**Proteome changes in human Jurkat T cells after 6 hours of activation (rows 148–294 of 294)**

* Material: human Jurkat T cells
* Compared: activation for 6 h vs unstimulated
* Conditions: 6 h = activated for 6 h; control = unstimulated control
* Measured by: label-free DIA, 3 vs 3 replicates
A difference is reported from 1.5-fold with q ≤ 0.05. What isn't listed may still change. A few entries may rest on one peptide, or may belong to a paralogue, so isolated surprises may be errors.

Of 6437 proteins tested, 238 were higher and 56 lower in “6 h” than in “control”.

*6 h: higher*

| gene | factor | consistent replicates |
| --- | --- | --- |
| ACTMAP | 1.8× | 3/3 |
| ALAS1 | 1.8× | 3/3 |
| NUP35 | 1.8× | 3/3 |
| EP400 | 1.8× | 3/3 |
| ZSCAN25 | 1.7× | 3/3 |
| NSA2 | 1.7× | 3/3 |
| SCMH1 | 1.7× | 3/3 |
| DERPC | 1.7× | 3/3 |
| ERH | 1.7× | 3/3 |
| PELP1 | 1.7× | 3/3 |
| RNPS1 | 1.7× | 3/3 |
| TAF4 | 1.7× | 3/3 |
| COL1A2 | 1.7× | 3/3 |
| SREBF2 | 1.7× | 3/3 |
| MDC1 | 1.7× | 3/3 |
| ISOC2 | 1.7× | 3/3 |
| ATP5MJ | 1.7× | 3/3 |
| NEPRO | 1.7× | 3/3 |
| BRD1 | 1.7× | 3/3 |
| RUNX3 | 1.7× | 3/3 |
| BCL11A | 1.7× | 3/3 |
| KIF22 | 1.7× | 3/3 |
| TGFB1 | 1.7× | 3/3 |
| VMP1 | 1.7× | 3/3 |
| BRD3 | 1.7× | 3/3 |
| PPP1R7 | 1.7× | 3/3 |
| ZBTB1 | 1.7× | 3/3 |
| UBE2T | 1.7× | 3/3 |
| CDCA5 | 1.7× | 3/3 |
| LCP2 | 1.7× | 3/3 |
| KHDRBS1 | 1.7× | 3/3 |
| GZMA | 1.7× | 3/3 |
| RBM22 | 1.7× | 3/3 |
| KDM1B | 1.7× | 3/3 |
| RSL24D1 | 1.7× | 3/3 |
| DOLPP1 | 1.7× | 3/3 |
| MRPL4 | 1.7× | 3/3 |
| HINT3 | 1.7× | 3/3 |
| TMEM201 | 1.7× | 3/3 |
| SLC2A3/SLC2A14 | 1.7× | 3/3 |
| LSM3 | 1.7× | 3/3 |
| APBB1IP | 1.7× | 3/3 |
| SENP1 | 1.7× | 3/3 |
| CD82 | 1.7× | 3/3 |
| SNRPA | 1.7× | 3/3 |
| ZNF646 | 1.7× | 3/3 |
| FOXK1 | 1.6× | 3/3 |
| DDX27 | 1.6× | 3/3 |
| PHLDB3 | 1.6× | 3/3 |
| CDCA7 | 1.6× | 3/3 |
| NOP58 | 1.6× | 3/3 |
| LRRC58 | 1.6× | 3/3 |
| HNRNPL | 1.6× | 3/3 |
| NSUN5P2/NSUN5 | 1.6× | 3/3 |
| CPSF7 | 1.6× | 3/3 |
| KIF18B | 1.6× | 3/3 |
| ZNF48 | 1.6× | 3/3 |
| CASK | 1.6× | 2/2 |
| PYROXD1 | 1.6× | 3/3 |
| NEU1 | 1.6× | 3/3 |
| PSEN1 | 1.6× | 3/3 |
| PIAS1/PIAS2 | 1.6× | 3/3 |
| PINX1 | 1.6× | 3/3 |
| NKRF | 1.6× | 3/3 |
| ZFX | 1.6× | 3/3 |
| NSUN5 | 1.6× | 3/3 |
| PLGRKT | 1.6× | 3/3 |
| PTBP1 | 1.6× | 3/3 |
| CSTF2T | 1.6× | 3/3 |
| ZNF384 | 1.6× | 3/3 |
| SPN | 1.6× | 3/3 |
| SEMA7A | 1.6× | 3/3 |
| PDCD11 | 1.6× | 3/3 |
| MAFK | 1.6× | 3/3 |
| ACOT8 | 1.6× | 3/3 |
| KANSL1 | 1.6× | 3/3 |
| LMNB1 | 1.6× | 3/3 |
| NOP10 | 1.6× | 3/3 |
| MAK16 | 1.6× | 3/3 |
| GTF2I | 1.6× | 3/3 |
| QKI | 1.6× | 3/3 |
| GTF2H3 | 1.6× | 3/3 |
| LRRC47 | 1.6× | 3/3 |
| H2BC26 | 1.6× | 3/3 |
| CSTF3 | 1.6× | 3/3 |
| RRP15 | 1.6× | 3/3 |
| SP3 | 1.6× | 3/3 |
| WDR74 | 1.6× | 3/3 |
| SMARCD2 | 1.6× | 3/3 |
| ISG20L2 | 1.6× | 3/3 |
| NUP155 | 1.6× | 3/3 |
| RACGAP1 | 1.6× | 3/3 |
| FN1 | 1.6× | 3/3 |
| MKI67 | 1.6× | 3/3 |
| FNDC3A | 1.6× | 3/3 |
| PPP1R10 | 1.6× | 3/3 |
| FBXO28 | 1.6× | 3/3 |
| SAP130 | 1.6× | 3/3 |
| SFPQ/NONO | 1.6× | 3/3 |
| SUN1 | 1.6× | 3/3 |
| WDR43 | 1.6× | 3/3 |
| IL2RG | 1.6× | 3/3 |
| DBT | 1.6× | 3/3 |
| CIZ1 | 1.6× | 3/3 |
| SCAF4 | 1.6× | 3/3 |
| PBX2 | 1.6× | 3/3 |
| CLN6 | 1.6× | 3/3 |
| POGZ | 1.6× | 3/3 |
| BARD1 | 1.6× | 3/3 |
| NOL11 | 1.6× | 3/3 |
| TMEM209 | 1.6× | 3/3 |
| POLR2I | 1.5× | 3/3 |
| PATZ1 | 1.5× | 3/3 |
| AURKB | 1.5× | 3/3 |
| SHOC2 | 1.5× | 3/3 |
| CELF1 | 1.5× | 3/3 |
| CHRAC1 | 1.5× | 3/3 |
| APTX | 1.5× | 3/3 |
| TPX2 | 1.5× | 3/3 |
| BAZ1B | 1.5× | 3/3 |
| CCAR2 | 1.5× | 3/3 |
| KDM2A | 1.5× | 3/3 |
| MSL1 | 1.5× | 3/3 |
| CHERP | 1.5× | 3/3 |
| DDX56 | 1.5× | 3/3 |
| EMG1 | 1.5× | 3/3 |
| NXF1 | 1.5× | 3/3 |
| RREB1 | 1.5× | 3/3 |
| ZNF512 | 1.5× | 3/3 |
| RCC1 | 1.5× | 3/3 |
| INCENP | 1.5× | 3/3 |
| LEF1 | 1.5× | 3/3 |
| HNRNPH2 | 1.5× | 3/3 |
| KHDRBS3/KHDRBS1 | 1.5× | 3/3 |
| NEMP1 | 1.5× | 3/3 |
| SMCHD1 | 1.5× | 3/3 |
| TM7SF2 | 1.5× | 3/3 |
| PHC3 | 1.5× | 3/3 |
| DIDO1 | 1.5× | 3/3 |
| PTBP3/PTBP1 | 1.5× | 3/3 |
| CENPC | 1.5× | 3/3 |
| LIMD2/LIMA1 | 1.5× | 3/3 |
| SMARCE1 | 1.5× | 3/3 |
| SNRNP70 | 1.5× | 3/3 |
| ATP5MK | 1.5× | 3/3 |
| SMARCA5 | 1.5× | 3/3 |
| DDX18 | 1.5× | 3/3 |